Title: Pseudomonas putida Phosphomethylpyrimidine synthase (thiC)

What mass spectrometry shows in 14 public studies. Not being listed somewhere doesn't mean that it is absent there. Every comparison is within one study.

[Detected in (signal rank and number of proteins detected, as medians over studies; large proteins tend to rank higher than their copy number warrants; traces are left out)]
• cultured cells — rank 240 of 2000 (13 studies, middle half 170 to 310)

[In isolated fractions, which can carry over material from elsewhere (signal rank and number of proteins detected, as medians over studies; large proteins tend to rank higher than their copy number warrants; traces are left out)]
• cultured cells, membranes — rank 610 of 2400 (1 study)

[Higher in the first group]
• 2-aminoethylphosphonate as sole phosphorus source vs low phosphate, in membrane-enriched fraction of cultured Pseudomonas putida BIRD-1 ΔaepXVW mutant cells: 5.3-fold (n=3)
• isoprenol vs no isoprenol, in Pseudomonas putida KT2440 strain HGL0638 cultured in M9 glucose medium: 1.7-fold (n=3)
• acetate vs glucose as carbon source, in Pseudomonas putida KT2440 wild-type strain cultures: 1.9-fold (n=3)
• 50 uM PQQ vs DMSO, start-phase culture, in Pseudomonas putida KT2440 cells: 1.8-fold (n=4)

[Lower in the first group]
• fleQ deletion vs parent strain, in engineered Pseudomonas putida KT2440 strain 2162 cells: 1.9-fold (n=4)
• L-malate added to D-alanine vs D-alanine alone, in engineered Pseudomonas putida KT2440 strain grown in M9 minimal medium: 1.8-fold (n=3)
• evolved strain LSM1 vs parental strain JE3692, both in glucose minimal medium, in cells of engineered Pseudomonas putida KT2440 strains: 1.7-fold (n=4)
• evolved strain LSM1 vs parental strain JE3692, both in high sugar mixture medium, in cells of engineered Pseudomonas putida KT2440 strains: 1.5-fold (n=4)
• 24 h vs 8 h in deepwell plates, in Pseudomonas putida KT2440 engineered strain 2595: 1.9-fold (n=3)
• 48 h vs 8 h in deepwell plates, in Pseudomonas putida KT2440 engineered strain 2595: 3.2-fold (n=3)
• 48 h vs 8 h in tubes, in Pseudomonas putida KT2440 engineered strain 2595: 2.3-fold (n=3)
• CRISPRi of PP_0812, PP_0815 vs control strain, in Pseudomonas putida KT2440 isoprenol-producing CRISPRi strains: 1.7-fold (n=3)
• CRISPRi of PP_0812, PP_4189 vs control strain, in Pseudomonas putida KT2440 isoprenol-producing CRISPRi strains: 1.8-fold (n=3)
• CRISPRi of PP_0813, PP_0814 vs control strain, in Pseudomonas putida KT2440 isoprenol-producing CRISPRi strains: 1.6-fold (n=3)
• CRISPRi PP_0368+PP_0751+PP_0812 vs control strain, in Pseudomonas putida KT2440 CRISPRi strains engineered for isoprenol production: 1.6-fold (n=3)
• CRISPRi PP_0368+PP_0751+PP_0813 vs control strain, in Pseudomonas putida KT2440 CRISPRi strains engineered for isoprenol production: 1.6-fold (n=3)
• CRISPRi PP_0368+PP_0812+PP_0814 vs control strain, in Pseudomonas putida KT2440 CRISPRi strains engineered for isoprenol production: 2-fold (n=3)
• CRISPRi PP_0368+PP_0812+PP_4189 vs control strain, in Pseudomonas putida KT2440 CRISPRi strains engineered for isoprenol production: 1.5-fold (n=3); this study has 7 more such comparisons